Title: PC 20:2_22:5

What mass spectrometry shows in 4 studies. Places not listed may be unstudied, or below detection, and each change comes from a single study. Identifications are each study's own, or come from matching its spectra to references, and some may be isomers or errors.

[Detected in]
adrenal gland (Mus musculus)	1 study
heart (Mus musculus)	1 study
bone marrow-derived macrophages (Mus musculus)	1 study

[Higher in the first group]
lauric acid-rich diet vs normal chow, both with vehicle [plasma of female mice with experimental autoimmune encephalomyelitis]: 3.6x (n=9)